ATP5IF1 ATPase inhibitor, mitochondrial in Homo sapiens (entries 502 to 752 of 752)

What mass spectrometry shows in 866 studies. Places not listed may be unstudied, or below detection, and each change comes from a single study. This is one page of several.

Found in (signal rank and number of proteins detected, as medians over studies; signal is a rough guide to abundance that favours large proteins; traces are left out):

• H1299 cells: no. 3300 of 7500 (2 studies, 2500 to 4000)
• OPM-2 cells: no. 3400 of 8100 (1 study)
• GAMG cells: no. 3200 of 7000 (2 studies, 2500 to 3800)
• A549-hACE2 cells (Homo sapiens with Severe acute respiratory syndrome coronavirus 2): no. 3100 of 6700 (1 study)
• DKFZ-BT66 cells: no. 2900 of 5700 (1 study)
• A549-hACE2 cells: no. 3100 of 6700 (1 study)
• thoracic aorta: no. 3200 of 6800 (1 study)
• giant cell tumor of bone cells: no. 3300 of 7000 (1 study)
• cancer-associated fibroblasts: no. 3200 of 6700 (2 studies, 2000 to 4400)
• bronchoalveolar lavage fluid: no. 2700 of 4600 (1 study)
• jejunal enteroids: no. 3200 of 6700 (1 study)
• fibroblasts (Homo sapiens with human cytomegalovirus): no. 3200 of 6600 (1 study)
• temporal artery: no. 2600 of 4200 (1 study)
• KYSE-270 cells: no. 3700 of 8300 (1 study)
• AC16 cells (Homo sapiens with Severe acute respiratory syndrome coronavirus 2): no. 2700 of 4400 (1 study)
• BeWo b30 cells: no. 2400 of 3400 (1 study)
• THP-1 macrophages: no. 3000 of 5500 (3 studies, 1000 to 4200)
• induced pluripotent stem cells: no. 3600 of 7800 (9 studies, middle half 1400 to 4200)
• cervical squamous cell carcinoma cells: no. 3300 of 6300 (1 study)
• liver sinusoidal endothelial cells: no. 3400 of 6800 (1 study)
• naive pluripotent stem cells: no. 2700 of 4300 (1 study)
• endothelial cells: no. 2800 of 4300 (1 study)
• A549 cells (Homo sapiens with Simian adenovirus Y25 with Severe acute respiratory syndrome coronavirus 2): no. 3500 of 6400 (1 study)
• JJN-3 cells: no. 4000 of 8400 (1 study)
• H441 cells: no. 3800 of 7600 (3 studies, 260 to 5000)
• EOL-1 cells: no. 3400 of 5900 (1 study)
• T24 cells: no. 3900 of 7700 (2 studies, 3700 to 4100)
• MelJuSo cells: no. 3600 of 6700 (1 study)
• A673 cells: no. 3600 of 6300 (1 study)
• synovial membrane: no. 3800 of 7000 (1 study)
• GP2d cells: no. 3600 of 6200 (1 study)
• embryoid bodies: no. 4600 of 9500 (1 study)
• Hep3B2.1-7 cells: no. 3900 of 6600 (1 study)
• THP-1 macrophages (Homo sapiens with Vaccinia virus): no. 4100 of 7200 (1 study)
• MRC-5 cells: no. 3700 of 5900 (1 study)
• KBM-7 cells: no. 4200 of 7500 (1 study)
• HFF-1 cells: no. 4100 of 7200 (2 studies, 2200 to 6000)
• SNU-C5 cells (Homo sapiens with Escherichia coli): no. 4700 of 9100 (1 study)
• SNU-C5 cells: no. 4400 of 8000 (1 study)
• pancreatic stroma: no. 3600 of 5300 (1 study)
• foreskin fibroblasts: no. 4300 of 7200 (1 study)
• liver metastasis: no. 4300 of 7000 (1 study)
• BT-474 cells: no. 4000 of 6100 (3 studies, 3200 to 6600)
• NCI-H1568 cells: no. 4400 of 7200 (1 study)
• H460 cells: no. 4300 of 6500 (1 study)
• MRC-5 cells (Homo sapiens with Simian adenovirus Y25 with Severe acute respiratory syndrome coronavirus 2): no. 4100 of 5900 (1 study)
• LM2 cells: no. 4900 of 7400 (1 study)
• MEL202 R625G-DEG cells: no. 5400 of 7900 (1 study)

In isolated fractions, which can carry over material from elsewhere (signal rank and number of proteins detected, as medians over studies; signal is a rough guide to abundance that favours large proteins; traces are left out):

• hippocampus, RIPA buffer extract: no. 23 of 4200 (1 study)
• K562 cells, mitochondria soluble fraction: no. 18 of 2200 (1 study)
• K562 cells, mitochondria insoluble fraction: no. 50 of 2700 (1 study)
• HEK293 cells, nucleoplasm: no. 110 of 3700 (2 studies, 52 to 160)
• HEK293T cells, mitochondria: no. 100 of 2800 (1 study)
• H9 embryonic stem cells, acid extractome: no. 21 of 110 (1 study)
• hippocampus, lysis buffer extract: no. 130 of 4300 (1 study)
• MDA-MB-231 cells, membranes: no. 170 of 4300 (1 study)
• HEK293F cells, microsomes: no. 170 of 3500 (1 study)
• HEK293 cells, mitochondria: no. 250 of 3400 (5 studies, 130 to 1700)
• retina, RIPA buffer extract: no. 310 of 4600 (1 study)
• iPSC-derived astrocytes, culture medium: no. 260 of 3100 (1 study)
• pancreatic cancer cells, culture medium: no. 180 of 1300 (1 study)
• pancreatic cancer stem cells, culture medium: no. 190 of 1400 (1 study)
• K562 cells, mitochondria: no. 290 of 3100 (1 study)
• stomach, ultrafiltrate below 10 kDa: no. 220 of 1700 (1 study)
• frontal cortex, aggregate-depleted supernatant: no. 230 of 1500 (1 study)
• KE-37 cells, centrosomes: no. 340 of 3000 (1 study)
• MDA-MB-231 cells, nucleus: no. 430 of 4600 (1 study)
• ASC52telo cells, extracellular vesicles: no. 420 of 3700 (1 study)
• myeloma plasma cells, cell surface: no. 310 of 2000 (1 study)
• liver, low-speed pellet: no. 430 of 3600 (1 study)
• retina, lysis buffer extract: no. 520 of 4400 (1 study)
• KM12L4a cells, culture medium: no. 430 of 2700 (1 study)
• MDS-L cells, nucleus: no. 430 of 2400 (1 study)
• HL-60 cells, nucleus: no. 400 of 1900 (1 study)
• pancreatic ductal adenocarcinoma cells, secretome: no. 520 of 3100 (1 study)
• fibroblasts, mitochondria: no. 460 of 2300 (1 study)
• NCCIT cells, membranes: no. 560 of 3400 (1 study)
• SW480 cells, culture medium: no. 780 of 5100 (1 study)
• HCT116 cells, mitochondria: no. 480 of 1900 (2 studies, 210 to 760)
• liver, microsomes: no. 700 of 3800 (1 study)
• HEK293T cells, microsomes: no. 1000 of 6400 (1 study)
• K562 cells, NP-40-soluble fraction: no. 980 of 5400 (1 study)
• apoptotic bodies, extracellular vesicles: no. 630 of 2200 (1 study)
• SH-SY5Y cells, cell surface: no. 680 of 2300 (1 study)
• neuroblastoma xenograft, plasma membrane: no. 820 of 3300 (1 study)
• Jurkat cells, extracellular vesicles: no. 990 of 4600 (1 study)
• colorectal cancer organoids, culture medium: no. 920 of 3700 (1 study)
• Huh7 cells, cytoplasm: no. 1200 of 5700 (1 study)
• spinal cord, synaptoneurosomes: no. 1200 of 5500 (1 study)
• cancer-associated fibroblasts, culture medium: no. 1000 of 4100 (1 study)
• brain white matter, myelin: no. 1100 of 4600 (1 study)
• colorectal cancer cell lines, culture medium: no. 1000 of 4100 (1 study)
• glioblastoma cells, mitochondria-associated membranes: no. 1500 of 7500 (1 study)
• HEK293F cells, cytoplasm: no. 1300 of 5700 (1 study)
• cerebral cortex, synaptoneurosomes: no. 1300 of 5400 (1 study)
• IMR-5 cells, plasma membrane: no. 1200 of 4500 (1 study)
• lung cancer cell lines, culture medium: no. 1200 of 4100 (1 study)
• HBEC34-KT cells, culture medium: no. 1500 of 5000 (1 study)
• cerebral cortex, microvessels: no. 1700 of 6100 (1 study)

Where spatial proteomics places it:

• mitochondrion: U2OS cells, Flp-In 293 cells, MRC-5 cells, fibroblasts, HFFF2 cells, liver, HEK293 cells, SGBS adipocytes, THP-1 cells, iNeurons, iPSC-CMs, A549 cells

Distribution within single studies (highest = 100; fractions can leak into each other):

• haematopoietic and lymphoid cancer cell lines 100, autonomic ganglia cancer cell lines 87, urinary tract cancer cells 51, large intestine cancer cell lines 49, down to biliary tract cancer cell lines 20
• SK-BR-3 cells 100, HCC70 cells 93, BT-549 cells 91, HCC1937 cells 91, down to HCC1187 cells 48
• T47D cells 100, MDA-MB-157 cells 66, SUM149PT cells 60, MCF7 cells 48, down to HCC1143 cells 22
• MM1 cells 100, MM6 cells 84, UT-7 cells 67, SD-1 cells 62, down to SET-2 cells 15
• RPMI-7951 cells 100, A375 cells 85, SK-MEL-3 cells 53, G-361 cells 50, down to SK-MEL-1 cells 32
• MN-60 cells 100, TALL-104 cells 89, CCRF-SB cells 71, COG-LL-355h cells 65, down to COG-LL-402h cells 35
• TT cells 100, SU.86.86 cells 43, KYSE-270 cells 35, COR-L24 cells 7
• HEK293T cells 100, CAL-33 cells 68, Jurkat cells 60, SK-N-AS cells 44
• Huh7 cells 100, HuH-6 cells 82, SNU-387 cells 73, PLC/PRF/5 cells 67, down to Hep3B cells 23
• K562 cells 100, MCF7 cells 54, A431 cells 41, NCI-H2030 cells 38, down to BLM cells 22
• AsPC-1 cells 100, HPAC cells 95, PANC-1 cells 82, MIA PaCa-2 cells 53, down to SW1990 cells 13
• Huh7 cells 100, Huh-6 cells 82, PH5CM-LTb1 cells 78, SNU-387 cells 72, down to Hep3B cells 23
• pancreatic stellate cells 100, PANC-1 and stellate cell co-culture 43, PANC-1 cells 33
• fractions of neural stem cells: whole 100, cytosol 58, nucleus 41
• K562 cells 100, MOLM-16 cells 53, NOMO-1 cells 36
• MCF10A cells 100, BT-549 cells 35, MDA-MB-231 cells 26
• fractions of HEK293T cells: microsomes 100, whole 88, REEP5-positive ER membrane vesicles 50
• fractions of HEK293T cells: whole 100, SEC61b-positive ER membrane vesicles 31, microsomes 25
• fractions of MDA-MB-231 cells: motile vesicles 100, blebbisomes 24, large extracellular vesicles 7

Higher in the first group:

• 6 Gy irradiation (48 h) vs untreated, in PBRM1 knockout cells [human 1BR3-hTERT immortalized fibroblasts]: 1.4× (n=2)
• PeS-9 (4 µM, 4 h) vs DMSO vehicle [human 22Rv1 prostate cancer cells]: 1.5× (n=3)
• RTCB knockout vs non-targeting control, both pre-treated with interferon alpha [human A549 lung adenocarcinoma cells pre-treated with interferon alpha]: quantified only in RTCB KO (n=4)
• doxycycline-induced EWSR1-FLI1 knockdown vs untreated [human A673 Ewing sarcoma cells with doxycycline-inducible EWSR1-FLI1 shRNA]: 1.8× (n=3)
• SARS-CoV-2 infection vs mock [primary human brain astrocytes cultured from healthy cortical tissue]: 1.7× (n=3)
• HIV-1 and SARS-CoV-2 co-infection vs mock [primary human brain astrocytes cultured from healthy cortical tissue]: 1.3× (n=3)
• directed maturation protocol vs serum-free protocol [human pluripotent stem cell-derived cardiac organoids]: 1.7× (n=4)
• cortical organoids (IDMA medium) vs undifferentiated iPSCs [10-week cortical organoids differentiated from human induced pluripotent stem cells vs human induced pluripotent stem cells (UCLiOO017-A-1 line)]: 4.3× (n=3)
• gefitinib-resistant HCC827/GR vs parental HCC827 [human HCC827 lung adenocarcinoma cells]: 2.1× (n=3)
• ATPAF1, ATPAF2 and FMC1 triple knockout vs wild type [mitoplasts from human HEK293 cells]: 1.9× (n=2)
• day 11 vs day 7 of culture [human hematopoietic stem cells cultured ex vivo]: 2.1× (n=4)
• HCMV infection (48 h) vs mock, in wild-type cells [human HFF-1 foreskin fibroblasts]: 1.8× (n=4)
• vaccinia virus 18 h vs 18 h mock [human HFFF-TERT fibroblasts]: 1.4× (n=3)
• PHD2 and GSTP1 double knockout vs control [human HT29 colorectal cancer cells]: 1.9× (n=3)
• 25 µM mitragynine (24 h) vs DMSO vehicle [human HT-29 colorectal adenocarcinoma cells]: 1.8× (n=5)
• MERS-CoV infection (24 h) vs mock [human Huh7 hepatoma cells]: 1.7× (n=3)
• day 7 vs day 0 of differentiation [human imBMEP-A immortalized bone marrow erythroid progenitor cells]: 2.9× (n=8)
• serum starvation (0.01% FBS, 1 day) vs complete medium [proliferative early-passage human IMR90 lung fibroblasts]: 1.6× (n=3)
• replicative senescent vs proliferative cells [human IMR90 lung fibroblasts]: 2.1× (n=4)
• replicative senescence vs proliferative cells [human IMR90 lung fibroblasts]: 1.9× (n=4)
• induced hepatocytes vs iPSCs, both control [induced hepatocytes differentiated from human iPSCs in culture vs human induced pluripotent stem cells]: 1.5× (n=5)
• 1000 nM PTN vs untreated [human iPSC-derived microglia-like cells]: 1.5× (n=4)
• day 4 of differentiation vs day 0 iPSCs [human Ff-I01 iPSCs differentiated into hepatocyte-like cells in 2D culture]: 1.5× (n=2)
• day 7 of differentiation vs day 0 iPSCs [human Ff-I01 iPSCs differentiated into hepatocyte-like cells in 2D culture]: 5.8× (n=3)
• day 9 of differentiation vs day 0 iPSCs [human Ff-I01 iPSCs differentiated into hepatocyte-like cells in 2D culture]: 4.6× (n=3)
• day 11 of differentiation vs day 0 iPSCs [human Ff-I01 iPSCs differentiated into hepatocyte-like cells in 2D culture]: 4.4× (n=3); this study has 3 more such comparisons
• PMA vs untreated, in SNORD98-inactivated cells [human K562 cells with SNORD98 gene inactivated]: 2.7× (n=4)
• PMA vs untreated, in SNORD91A-inactivated cells [human K562 cells with SNORD91A gene inactivated]: 1.9× (n=4)
• LIN28A shRNA knockdown vs scrambled shRNA [human imatinib-resistant ImR K562 cells transduced with shRNA]: 1.4× (n=3)
• differentiation day 1 (24 h) vs proliferating myoblasts (day -1) [immortalized human KM155C25 skeletal muscle satellite cells]: 1.4× (n=3)
• differentiation day 2 (48 h) vs proliferating myoblasts (day -1) [immortalized human KM155C25 skeletal muscle satellite cells]: 1.5× (n=3)
• differentiation day 3 (72 h) vs proliferating myoblasts (day -1) [immortalized human KM155C25 skeletal muscle satellite cells]: 1.6× (n=3)
• differentiation day 4 (96 h) vs proliferating myoblasts (day -1) [immortalized human KM155C25 skeletal muscle satellite cells]: 1.7× (n=3)
• NASH vs healthy liver [liver biopsies from adults]: quantified only in NASH (n=4)
• 3T3-L1A-derived extracellular vesicles (2 µg/ml, 48 h) vs untreated [human MCF-7 breast cancer cells]: 7.5× (n=9)
• palbociclib (7 days) vs DMSO, in serum-containing medium [human MDA-MB-231 breast cancer cells]: 1.7× (n=2)
• palbociclib (7 days) vs DMSO, serum-free medium for the last 24 h [human MDA-MB-231 breast cancer cells]: 1.8× (n=3)
• palbociclib (7 days) vs DMSO [serum-free culture medium of human MDA-MB-231 breast cancer cells]: 4.4× (n=3)
• radioresistant vs parental (radiosensitive) [human MDA-MB-231 triple-negative breast cancer cells]: 1.9× (n=3)
• E14 (1 µM, 18 h) vs DMSO [human MM.1S multiple myeloma cells]: 2.3× (n=4)
• 100 nM crenolanib vs DMSO control [human MOLM-14 acute myeloid leukemia cells]: 1.4× (n=3)
• day 10 vs day 1 of differentiation, with IGF1 [primary human myotubes differentiated in culture from skeletal muscle myoblasts in serum-free medium]: 1.6× (n=4)
• ALKAL2 with lorlatinib vs ALKAL2 alone, 24 h [human NB1 neuroblastoma cells]: 1.5× (n=2)
• sotorasib (5 days) vs DMSO [human pancreatic ductal adenocarcinoma cells]: 2.3× (n=3)
• 500 nM brequinar (7 days) vs DMSO [human PaTu-8902 pancreatic cancer cells]: 1.8× (n=3)
• 5 uM brequinar (7 days) vs DMSO [human PaTu-8902 pancreatic cancer cells]: 1.5× (n=3)
• 5 uM brequinar (24 h) vs DMSO [human PaTu-8988T pancreatic cancer cells]: 1.7× (n=3)
• olaparib plus abiraterone (24 h) vs untreated [patient-derived organoids from metastatic prostate cancer (line B110L)]: 2.1× (n=2)
• olaparib plus abiraterone vs olaparib alone (24 h) [patient-derived organoids from metastatic prostate cancer (line B110L)]: 2.1× (n=2)
• day 8 vs day 0 of neuronal induction, 2D culture [human ReNcell neural stem cells differentiated into neurons]: 1.4× (n=2)
• day 18 vs day 0 of neuronal induction, 2D culture [human ReNcell neural stem cells differentiated into neurons]: 1.3× (n=2)
• 10 µM TBBPA vs DMSO (8 days) [in vitro differentiated human SGBS adipocytes]: 1.9× (n=4)
• 10 µM TCBPA vs DMSO (8 days) [in vitro differentiated human SGBS adipocytes]: 1.7× (n=4)
• retinoic acid in 10% FBS for 6 days vs undifferentiated [human SH-SY5Y neuroblastoma cells]: 1.6× (n=3)
• differentiation for 10 days vs undifferentiated, wild type [human SH-SY5Y neuroblastoma cells]: 1.7× (n=3)
• 500 nM decitabine vs untreated [human SKOV3-IP1 ovarian cancer cells]: 2.1× (n=3)
• FB23-2 (8 µM, 24 h) vs DMSO [patient-derived SU-DIPGXIII diffuse midline glioma cells]: 1.9× (n=3)
• SW620 vs SW480 cells [human SW620 colorectal adenocarcinoma cells vs human SW480 colorectal adenocarcinoma cells]: 1.3× (n=3)
• day 90 vs day 60 [intact dorsal forebrain-enriched telencephalic organoids grown from human H9 embryonic stem cells]: 1.5× (n=3)
• Semliki Forest virus infection vs mock [human THP-1 cells]: 4.2× (n=4)
• DON vs untreated [human U1 promonocytic cells latently infected with HIV-1]: 1.5× (n=3)
• DON plus prostratin vs untreated [human U1 promonocytic cells latently infected with HIV-1]: 1.4× (n=3)
• temozolomide for 6 days vs untreated [human U251 glioblastoma cells under continuous temozolomide treatment]: 2.4× (n=5)
• DON vs untreated [human U937 promonocytic cells]: 1.4× (n=3)
• DON plus prostratin vs untreated [human U937 promonocytic cells]: 1.4× (n=3)
• TBXT-inhibiting DARPin D4 vs control DARPin E3_5, both with non-targeting sgRNA [human UM-Chor1 chordoma cells expressing Cas9]: 1.6× (n=3)
• TBXT-inhibiting DARPin D4 vs control DARPin E3_5, both with IGFBP3 knockout [human UM-Chor1 chordoma cells expressing Cas9]: 1.6× (n=3)

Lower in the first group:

• MDM2 knockout vs non-targeting control, both infected with SARS-CoV-2 [human A549 lung adenocarcinoma cells expressing ACE2 and H2B-mRFP, infected with SARS-CoV-2]: 4.2× (n=4)
• DZNep vs vehicle, SARS-CoV-2 infected [human A549-ACE2 cells]: quantified only in SARS-CoV-2 vehicle (n=4)
• LPS (24 h) vs untreated [differentiated polarized monolayers of human ARPE-19 cells]: 1.4× (n=3)
• EBV infection (2 days) vs uninfected [primary B cells isolated from human peripheral blood and cultured]: 1.4× (n=3)
• 7 days storage vs immediate processing, citrate tube [large extracellular vesicles isolated from blood plasma of healthy adults]: quantified only in Citrate 0 d (n=3)
• BT-549 triple-negative breast cancer cells vs non-tumorigenic MCF-10A cells [human BT-549 breast cancer cells vs human MCF-10A breast epithelial cells]: 2.8× (n=9)
• 3D culture vs 2D culture [human C3A hepatocellular carcinoma cells]: 1.5× (n=3)
• ERRα shRNA knockdown vs control shRNA [human Caki-1 clear cell renal carcinoma cells]: 2.1× (n=3)
• day 120 vs day 0 of differentiation [human cerebral organoids derived from stem cells]: 1.3× (n=4)
• colorectal adenocarcinoma vs matched benign colonic mucosa [colorectal adenocarcinoma tissue of colorectal cancer patients vs colonic mucosa of colorectal cancer patients]: 2.6× (n=15)
• embryoid bodies vs iPSCs [embryoid bodies differentiated from human hi12 iPSCs vs human hi12 induced pluripotent stem cells]: 1.7× (n=3)
• TM9SF2 knockdown vs non-targeting shRNA control [human H460 lung cancer cells]: 1.5× (n=3)
• passage 9 of conversion vs primed hESCs [acid-extracted nuclear proteins from human H9 embryonic stem cells]: 1.5× (n=4)
• auxin-induced UPF1 depletion (24 h) vs DMSO [human HCT116 cells with auxin-inducible degron-tagged UPF1]: 1.5× (n=4)
• indisulam (24 h) vs DMSO [human HCT116 cells]: 5.3× (n=6)
• MRPS27 knockout vs wild type [human HEK293 cells]: 1.7× (n=4)
• GTPBP8 knockout vs wild type [mitochondria isolated from human HEK293 cells]: 3.2× (n=3)
• NDUFS2 knockout vs wild type [human HEK293T cells]: 1.7× (n=3)
• HNF4A DNA-binding domain deletion vs wild type, at day 9 [hepatic progenitor cells (day 9 of differentiation) derived from human embryonic stem cells]: 1.9× (n=4)
• HNF4A DNA-binding domain deletion vs wild type, at day 16 [immature hepatocytes (day 16 of differentiation) derived from human embryonic stem cells]: 1.6× (n=4)
• ATG12 knockout vs wild type [day-12 induced neurons derived from human H9 embryonic stem cells]: 1.3× (n=3)
• day 7 of neuronal induction vs undifferentiated iPSCs [human iPSC-derived cells carrying doxycycline-inducible NGN2, cultured feeder-free]: 2.3× (n=3)
• MYLIP knockdown vs non-targeting control [lysosomes isolated by Lyso-IP from human K562 CRISPRi cells (total lysosomal extract)]: 1.4× (n=3)
• 100 nM CG-428 (2 h) vs DMSO [human KM-12 colorectal cancer cells]: 1.7× (n=3)
• classical Hodgkin lymphoma cells vs germinal centre B cells [laser-microdissected cells from FFPE lymph node tissue of a patient with composite lymphoma]: 2.6× (n=4, technical repeats)
• classical Hodgkin lymphoma cells vs small lymphocytic lymphoma cells [laser-microdissected cells from FFPE lymph node tissue of a patient with composite lymphoma]: 2.3× (n=4, technical repeats)
• doxycycline-induced expanded PABPN1 (Ala16) vs vehicle [cytosolic fraction of human MB135 myoblasts with inducible PABPN1 Ala16]: 1.9× (n=3)
• tamoxifen-resistant (TAMR) cells with 4-hydroxytamoxifen vs parental cells in normal medium [human MCF7 breast cancer cells]: 1.6× (n=3)
• MDA-MB-231 triple-negative breast cancer cells vs non-tumorigenic MCF-10A cells [human MDA-MB-231 breast cancer cells vs human MCF-10A breast epithelial cells]: 3.7× (n=9)
• KANSL2 overexpression vs empty-vector control [human NCI-H929 multiple myeloma cells]: 1.4× (n=4)
• PC3 prostate cancer cells vs benign RWPE-1 cells, both in MEM [human PC3 prostate cancer cells vs human RWPE-1 benign prostate epithelial cells]: 2.7× (n=3)
• signet ring carcinoma cells vs non-cancerous epithelial cells [laser-microdissected cells from formalin-fixed prostate tissue of a patient with signet ring cell carcinoma]: 2.1× (n=3)
• 48 h after enzymatic dissociation vs undissociated monolayer [human induced pluripotent stem cell-derived retinal pigment epithelium monolayers]: 2× (n=3)
• 2 days after wounding vs 1 day after wounding [full-thickness skin biopsies from leg wounds of healthy older adults]: 1.7× (n=14)
• 7 days after wounding vs 1 day after wounding [full-thickness skin biopsies from leg wounds of healthy older adults]: 1.9× (n=14)

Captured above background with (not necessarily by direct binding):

• 6psHA pull-down vs biotin alone [pull-downs with NeutrAvidin beads from lysates of human bone marrow stromal cells]: quantified only in 6psHA (n=5)
• 3xFLAG-AMBRA1 pull-down vs 3xFLAG alone [anti-FLAG pull-downs from human BT-12 atypical teratoid rhabdoid tumor cells]: 2.8× (n=5)
• RP11-433J24.5 microprotein pull-down vs FLAG control [anti-FLAG pull-downs from human cells expressing FLAG-tagged constructs]: quantified only in RP11-433J24.5 bait (n=3)
• GFP-METTL9 pull-down vs GFP alone [GFP-Trap pull-downs from human HEK-293 T-REx Flp-In cells]: quantified only in GFP-METTL9 (n=3)
• SLC6A8 wild-type pull-down vs GFP alone [Strep-Tactin pull-downs from human HEK293 Jump-In cells expressing Strep-HA tagged bait]: 10× (n=2)
• anti-SSBP1 antibody vs control IgG [antibody-guided proximity-labeling pull-downs from human HEK293T cells]: 15× (n=3)
• FLAG-Tau P301L pull-down vs no-tag control [anti-FLAG pull-downs from human iPSC-derived neurons]: 2× (n=5)
• HA-NUDCD3 G52D pull-down vs empty vector [anti-HA pull-downs from human MOLT4 cells transduced with empty vector or HA-tagged NUDCD3]: 2.2× (n=2)

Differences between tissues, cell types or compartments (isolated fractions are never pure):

• blood outgrowth endothelial cells vs umbilical vein endothelial cells, both untreated [Homo sapiens]: 1.9× higher (n=3)
• membrane/organelle fraction vs cytosol, resting cells [Homo sapiens CD4+ T cells]: 4.1× higher (n=3)
• fibroblastic foci vs IPF alveoli [laser-capture microdissected formalin-fixed lung tissue from humans]: quantified only in IPF alveoli (n=12)
• foreskin fibroblasts vs H9 embryonic stem cells [Homo sapiens]: 1.3× lower (n=3)
• nuclear fraction vs cytoplasmic fraction [Homo sapiens HEK293F cells]: 3.8× lower (n=4)
• microsomes vs cell lysate [human HEK293T cells expressing cleavable epitope-tagged SEC61b]: 4× lower (n=3)
• HT-29 cells vs iPSCs [Homo sapiens]: 1.7× higher (n=3)
• liver sinusoidal endothelial cells vs hepatocytes [Homo sapiens]: 4.2× lower (n=3)
• MoVes vs small EVs [extracellular vesicles from human MDA-MB-231 breast cancer cells]: quantified only in MoVes (n=3)
• nucleus vs whole cell input [human neural stem cells]: 2.4× lower (n=4)
• hSYN1::dTomato+ neurons vs SOX2::EGFP+ progenitors at day 40 [Homo sapiens]: 2.9× higher (n=3)
• hSYN1::dTomato+ neurons vs SOX2::EGFP+ progenitors at day 60 [Homo sapiens]: 2.1× higher (n=3)
• islets vs exocrine tissue, non-pregnant [Homo sapiens]: 2× higher (n=6)
• RKO cells vs iPSCs [Homo sapiens]: 1.4× higher (n=3)
• white matter vs cortex in control brain [laser-microdissected formalin-fixed post-mortem human brain tissue]: 3.8× lower (n=3)

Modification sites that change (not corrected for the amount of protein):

• K82 acetylation (Q9UII2): HDAC3 knockout with catalytically inactive HDAC3 vs wild type [human HAP1 cells]: 1.7× higher (n=3)
• S63 phosphorylation (Q9UII2): 30 min anti-IgM stimulation vs unstimulated, both with DMSO solvent [human BL-2 Burkitt lymphoma cells]: 1.8× lower (n=2)
• S63 phosphorylation (Q9UII2): USP7 inhibitor (2 h) vs untreated [human retinal pigment epithelial cells]: 1.5× higher (n=3)
• S63 phosphorylation (Q9UII2): USP7 inhibitor (4 h) vs untreated [human retinal pigment epithelial cells]: 1.4× higher (n=2)
• S63 phosphorylation (Q9UII2): okadaic acid vs untreated [human retinal pigment epithelial cells]: 1.6× higher (n=3)
• S63 phosphorylation (Q9UII2): 4 days vs 0 min of differentiation [human pluripotent stem cells differentiating into cerebral organoids]: 2.5× lower (n=4)
• S63 phosphorylation (Q9UII2): 8 days vs 0 min of differentiation [human pluripotent stem cells differentiating into cerebral organoids]: 2.5× lower (n=4)